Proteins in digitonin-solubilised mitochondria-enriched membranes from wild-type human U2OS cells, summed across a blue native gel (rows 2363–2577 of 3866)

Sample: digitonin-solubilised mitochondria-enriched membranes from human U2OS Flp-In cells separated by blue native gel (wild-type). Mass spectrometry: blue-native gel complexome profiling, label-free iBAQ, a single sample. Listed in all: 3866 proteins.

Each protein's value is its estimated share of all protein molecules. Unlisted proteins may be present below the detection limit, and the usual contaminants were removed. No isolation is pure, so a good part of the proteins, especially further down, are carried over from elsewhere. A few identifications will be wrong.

- SMARCC1 [12 ppm, annotated in: nucleus and cytoplasm]
- TRAPPC3 [12 ppm, annotated in: Golgi and endoplasmic reticulum]
- CDK5RAP3 [12 ppm, annotated in: endoplasmic reticulum and cytoplasm]
- RBM39 [12 ppm, annotated in: nucleus]
- LYN [12 ppm, annotated in: cell membrane and nucleus]
- LNPEP [12 ppm, annotated in: cell membrane and secreted]
- LZIC [12 ppm]
- KDELR3 [12 ppm, annotated in: endoplasmic reticulum and Golgi]
- RTF2 [12 ppm, annotated in: chromosome]
- NCAPG [12 ppm, annotated in: nucleus and cytoplasm]
- LYRM2 [12 ppm, annotated in: mitochondrion]
- HDAC1 [12 ppm, annotated in: nucleus]
- PAIP1 [12 ppm, annotated in: cytoplasm]
- S100A6 [12 ppm, annotated in: nucleus and cytoplasm]
- GOLGA5 [12 ppm, annotated in: Golgi]
- MCUB [12 ppm, annotated in: mitochondrion]
- SLC41A3 [12 ppm, annotated in: mitochondrion]
- BROX [12 ppm, annotated in: nucleus]
- CHMP5 [12 ppm, annotated in: cytoplasm and cytosol]
- RBFA [12 ppm, annotated in: mitochondrion]
- RTN4IP1 [12 ppm, annotated in: mitochondrion]
- COQ8A [12 ppm, annotated in: mitochondrion]
- MYO1B [12 ppm]
- PDLIM1 [12 ppm, annotated in: cytoplasm and cytoskeleton]
- C11orf68 [12 ppm]
- GNG7 [12 ppm, annotated in: cell membrane]
- CD2AP [12 ppm, annotated in: cytoplasm and cytoskeleton]
- DDAH2 [12 ppm, annotated in: cytoplasm and mitochondrion]
- PFKL [12 ppm, annotated in: cytoplasm]
- BPIFB1 [12 ppm, annotated in: secreted]
- PPAT [12 ppm]
- OGT [12 ppm, annotated in: nucleus and cytoplasm]
- PLIN2 [12 ppm, annotated in: membrane and lipid droplet]
- NME6 [12 ppm]
- RSPRY1 [12 ppm, annotated in: secreted]
- TRUB2 [12 ppm, annotated in: mitochondrion]
- TOMM40L [12 ppm, annotated in: mitochondrion]
- TCERG1 [12 ppm, annotated in: nucleus]
- STIM1 [11 ppm, annotated in: cell membrane and endoplasmic reticulum]
- CIAO2B [11 ppm, annotated in: nucleus and cytoplasm]
- ERLEC1 [11 ppm, annotated in: endoplasmic reticulum]
- PALLD [11 ppm, annotated in: cytoplasm and cytoskeleton]
- TENM2 [11 ppm, annotated in: cell membrane and presynaptic cell membrane]
- NT5C [11 ppm, annotated in: cytoplasm]
- NRDC [11 ppm, annotated in: mitochondrion and cell projection]
- SRSF9 [11 ppm, annotated in: nucleus]
- TMEM41A [11 ppm, annotated in: membrane]
- ACP2 [11 ppm, annotated in: lysosome]
- IFI35 [11 ppm, annotated in: cytoplasm and nucleus]
- SLC5A3 [11 ppm, annotated in: apical cell membrane and basolateral cell membrane]
- LAMB3 [11 ppm, annotated in: secreted and extracellular space]
- CUL5 [11 ppm, annotated in: nucleus]
- PPP4C [11 ppm, annotated in: cytoplasm and nucleus]
- AGRN [11 ppm, annotated in: secreted and extracellular space]
- TBCD [11 ppm, annotated in: cell junction and tight junction]
- NDUFAF6 [11 ppm, annotated in: mitochondrion and cytoplasm]
- MMS19 [11 ppm, annotated in: nucleus and cytoplasm]
- SPAG5 [11 ppm, annotated in: cytoplasm and cytoskeleton]
- UAP1 [11 ppm, annotated in: cytoplasm and cytosol]
- PDLIM2 [11 ppm, annotated in: cytoplasm and nucleus]
- LGALS7 [11 ppm, annotated in: cytoplasm and nucleus]
- NES [11 ppm]
- BNIP1 [11 ppm, annotated in: endoplasmic reticulum and mitochondrion]
- NBAS [11 ppm, annotated in: cytoplasm and endoplasmic reticulum]
- GALNS [11 ppm, annotated in: lysosome]
- MTG2 [11 ppm, annotated in: mitochondrion]
- HUWE1 [11 ppm, annotated in: cytoplasm and nucleus]
- ANKFY1 [11 ppm, annotated in: cytoplasm and endosome membrane]
- PRKAB1 [11 ppm]
- PACSIN2 [11 ppm, annotated in: cytoplasm and cytoskeleton]
- PGM1 [11 ppm, annotated in: cytoplasm]
- DCUN1D5 [11 ppm, annotated in: nucleus and cytoplasm]
- CPS1 [11 ppm, annotated in: mitochondrion and nucleus]
- MGAT2 [11 ppm, annotated in: Golgi]
- GMPPB [11 ppm, annotated in: cytoplasm]
- NELFA [11 ppm, annotated in: nucleus]
- PPP2R1B [11 ppm]
- RP2 [11 ppm, annotated in: cell membrane and cell projection]
- MRM3 [11 ppm, annotated in: mitochondrion]
- EFNB1 [11 ppm, annotated in: cell membrane and membrane raft]
- PNPLA4 [11 ppm, annotated in: mitochondrion]
- TKFC [11 ppm]
- OSGEPL1 [11 ppm, annotated in: mitochondrion]
- BCAS2 [11 ppm, annotated in: nucleus and nucleolus]
- MSH6 [11 ppm, annotated in: nucleus and chromosome]
- PDIA5 [11 ppm, annotated in: endoplasmic reticulum]
- IPO8 [11 ppm, annotated in: cytoplasm and nucleus]
- RRP12 [11 ppm, annotated in: nucleus and nucleolus]
- MRTO4 [11 ppm, annotated in: nucleus and nucleolus]
- DESI2 [11 ppm, annotated in: cytoplasm]
- GLA [11 ppm, annotated in: lysosome]
- CUL4A [11 ppm]
- PPFIBP1 [11 ppm, annotated in: cytoplasm and cell cortex]
- MTG1 [10 ppm, annotated in: mitochondrion]
- NUDCD3 [10 ppm]
- GINS1 [10 ppm, annotated in: nucleus and chromosome]
- INCENP [10 ppm, annotated in: nucleus and chromosome]
- CRMP1 [10 ppm, annotated in: cytoplasm and cytoskeleton]
- NUP54 [10 ppm, annotated in: nucleus and nuclear pore complex]
- TNPO3 [10 ppm, annotated in: nucleus and cytoplasm]
- CRKL [10 ppm]
- SCARB1 [10 ppm, annotated in: cell membrane and membrane]
- GAMT [10 ppm]
- ATP1A2 [10 ppm, annotated in: membrane and cell membrane]
- ACY1 [10 ppm, annotated in: cytoplasm]
- RAB30 [10 ppm, annotated in: membrane and Golgi]
- ADCK5 [10 ppm, annotated in: membrane]
- PSIP1 [10 ppm, annotated in: nucleus]
- STAT3 [10 ppm, annotated in: cytoplasm and nucleus]
- ZBTB8OS [10 ppm]
- XPNPEP3 [10 ppm, annotated in: mitochondrion and cytoplasm]
- PPID [10 ppm, annotated in: cytoplasm and nucleus]
- SNRPA [10 ppm, annotated in: nucleus]
- AAMDC [10 ppm, annotated in: cytoplasm]
- MRE11 [10 ppm, annotated in: nucleus and chromosome]
- PLCD3 [9.9 ppm, annotated in: membrane and cytoplasm]
- GPX4 [9.9 ppm, annotated in: mitochondrion and cytoplasm]
- CKAP5 [9.9 ppm, annotated in: cytoplasm and cytoskeleton]
- NDUFV3 [9.9 ppm, annotated in: mitochondrion]
- GOLGA6C/GOLGA6D/GOLGA6A/… [9.8 ppm]
- GRWD1 [9.8 ppm, annotated in: nucleus and nucleolus]
- SLC43A3 [9.8 ppm, annotated in: basolateral cell membrane]
- TRAPPC12 [9.8 ppm, annotated in: endoplasmic reticulum and nucleus]
- FNTA [9.8 ppm]
- ZC3HAV1L [9.8 ppm]
- MTX3 [9.7 ppm, annotated in: mitochondrion]
- FKBP14 [9.7 ppm, annotated in: endoplasmic reticulum]
- NAA15 [9.7 ppm, annotated in: cytoplasm and nucleus]
- CPNE1 [9.7 ppm, annotated in: nucleus and cytoplasm]
- DEGS1 [9.7 ppm, annotated in: mitochondrion and endoplasmic reticulum]
- CCAR1 [9.7 ppm, annotated in: cytoplasm and perinuclear region]
- CRELD1 [9.6 ppm, annotated in: membrane]
- FADS1 [9.6 ppm, annotated in: endoplasmic reticulum and mitochondrion]
- GTF3C4 [9.6 ppm, annotated in: nucleus]
- SLC25A44 [9.6 ppm, annotated in: mitochondrion]
- TGFB2 [9.5 ppm, annotated in: secreted and extracellular space]
- TEP1 [9.5 ppm, annotated in: nucleus and chromosome]
- TMEM164 [9.5 ppm, annotated in: membrane]
- CAP2 [9.5 ppm, annotated in: cell membrane]
- SERINC1 [9.5 ppm, annotated in: endoplasmic reticulum]
- CNPY4 [9.4 ppm, annotated in: secreted]
- LSR [9.4 ppm, annotated in: cell membrane and cell junction]
- MGLL [9.4 ppm, annotated in: cytoplasm and cytosol]
- USP39 [9.4 ppm, annotated in: nucleus]
- SLC49A4 [9.3 ppm, annotated in: lysosome]
- UBA2 [9.3 ppm, annotated in: cytoplasm and nucleus]
- RASSF8 [9.3 ppm]
- LIAS [9.3 ppm, annotated in: mitochondrion]
- CDK5RAP1 [9.3 ppm, annotated in: mitochondrion]
- SAE1 [9.3 ppm, annotated in: nucleus]
- RPUSD3 [9.3 ppm, annotated in: mitochondrion]
- MTERF3 [9.3 ppm, annotated in: mitochondrion]
- TMEM106B [9.2 ppm, annotated in: late endosome membrane and lysosome]
- CIB1 [9.2 ppm, annotated in: membrane and cell membrane]
- PFDN1 [9.2 ppm]
- ADAM17 [9.2 ppm, annotated in: cell membrane]
- ASNS [9.2 ppm]
- LAMB1 [9.1 ppm, annotated in: secreted and extracellular space]
- GTF2F2 [9.1 ppm, annotated in: nucleus]
- TMED3 [9.1 ppm, annotated in: endoplasmic reticulum and Golgi]
- PFDN6 [9.1 ppm]
- DDT/DDTL [9.1 ppm, annotated in: cytoplasm]
- SLC25A51 [9 ppm, annotated in: mitochondrion]
- G6PC3 [9 ppm, annotated in: endoplasmic reticulum]
- RBX1 [9 ppm, annotated in: cytoplasm and nucleus]
- GALNT7 [9 ppm, annotated in: Golgi]
- PIGR [9 ppm, annotated in: cell membrane and secreted]
- H6PD [9 ppm, annotated in: endoplasmic reticulum]
- TIMM17A [9 ppm, annotated in: mitochondrion]
- NUDT11/NUDT10 [8.9 ppm, annotated in: cytoplasm]
- FYCO1 [8.9 ppm, annotated in: cytoplasmic vesicle and autophagosome]
- TMOD3 [8.9 ppm, annotated in: cytoplasm and cytoskeleton]
- ITGB5 [8.9 ppm, annotated in: cell membrane]
- SHMT1 [8.9 ppm, annotated in: cytoplasm]
- ALG6 [8.9 ppm, annotated in: endoplasmic reticulum]
- CORO1B [8.8 ppm, annotated in: cytoplasm and cytoskeleton]
- PSMD10 [8.8 ppm, annotated in: cytoplasm and nucleus]
- CCDC127 [8.8 ppm]
- KIAA2013 [8.8 ppm, annotated in: membrane]
- GTF2A2 [8.8 ppm, annotated in: nucleus]
- SSRP1 [8.8 ppm, annotated in: nucleus and nucleolus]
- S100A14 [8.8 ppm, annotated in: cytoplasm]
- NMT1 [8.8 ppm, annotated in: cytoplasm and cytosol]
- SV2A [8.7 ppm, annotated in: presynapse and cytoplasmic vesicle]
- SLC16A3 [8.7 ppm, annotated in: cell membrane and basolateral cell membrane]
- PSAT1 [8.7 ppm]
- PHLDA3 [8.7 ppm, annotated in: cytoplasm and membrane]
- ETV6 [8.7 ppm, annotated in: nucleus]
- ADCK1 [8.7 ppm, annotated in: mitochondrion]
- NPLOC4 [8.7 ppm, annotated in: cytoplasm and cytosol]
- DDX51 [8.6 ppm, annotated in: nucleus and nucleolus]
- PKP2 [8.6 ppm, annotated in: nucleus and cell junction]
- OSBPL9 [8.6 ppm, annotated in: late endosome membrane and Golgi]
- RAB3GAP2 [8.6 ppm, annotated in: cytoplasm and endoplasmic reticulum]
- LYPLAL1 [8.6 ppm, annotated in: cytoplasm and cytosol]
- LRRC1 [8.5 ppm, annotated in: cytoplasm and membrane]
- COMMD9 [8.5 ppm, annotated in: nucleus and cytoplasmic vesicle]
- GPR89B/GPR89A [8.5 ppm, annotated in: Golgi]
- PSMB10 [8.5 ppm, annotated in: cytoplasm and nucleus]
- CNOT9 [8.4 ppm, annotated in: nucleus and cytoplasm]
- RANBP6 [8.4 ppm, annotated in: cytoplasm and nucleus]
- TRIP10 [8.4 ppm, annotated in: cytoplasm and cytoskeleton]
- PBXIP1 [8.4 ppm, annotated in: cytoplasm and cytoskeleton]
- XPO7 [8.4 ppm, annotated in: cytoplasm and nucleus]
- HARS1 [8.4 ppm, annotated in: cytoplasm]
- YTHDF2 [8.4 ppm, annotated in: cytoplasm and cytosol]
- GLOD4 [8.4 ppm, annotated in: mitochondrion]
- RRAGA [8.4 ppm, annotated in: cytoplasm and nucleus]
- SLK [8.3 ppm, annotated in: cytoplasm]
- SMARCC2 [8.3 ppm, annotated in: nucleus]
- DPH5 [8.3 ppm]
- RABL3 [8.3 ppm]
- TEFM [8.3 ppm, annotated in: mitochondrion]
- PPIL1 [8.3 ppm, annotated in: nucleus]
- CUL3 [8.3 ppm, annotated in: nucleus and Golgi]